Title: albC, Putative ABC transporter ATP-binding protein AlbC, Bacillus subtilis

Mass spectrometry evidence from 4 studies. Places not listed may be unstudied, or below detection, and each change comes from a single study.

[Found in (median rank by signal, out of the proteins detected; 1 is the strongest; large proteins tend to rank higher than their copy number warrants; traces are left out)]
- cultured cells	no. 1100 of 1900 (2 studies, 860 to 1200)
- pellicle biofilm	no. 1400 of 2500 (1 study)

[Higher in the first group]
- transition phase vs late exponential phase, wild type [Bacillus subtilis 168 cells grown in LB]: 5.4x (n=4)
- 32 h vs 8 h of biofilm growth [pellicle biofilm of Bacillus subtilis NCIB 3610]: 2.1x (n=3)

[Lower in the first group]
- 3% ethanol (60 min) vs untreated, in stressosome deletion strain [Bacillus subtilis PY79 cells with clean deletion of rsbRA-rsbS and all other stressosome components]: quantified only in Deletion untreated (n=3)